Title: BMP 22:5_22:5

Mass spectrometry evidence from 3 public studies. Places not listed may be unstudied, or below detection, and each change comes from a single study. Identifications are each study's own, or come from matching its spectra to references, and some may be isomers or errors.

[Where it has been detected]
HT-1080 cells (Homo sapiens)  1 study
adrenal gland (Mus musculus)  1 study
testis (Mus musculus)  1 study

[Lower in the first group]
LPS (24 h) vs vehicle, in liver of pregnant mice at gestational day 17: 1.8× (n=7)
Fads2 knockout vs wild type, in testis of 8-10 week old male C57BL/6J mice: 79× (n=3)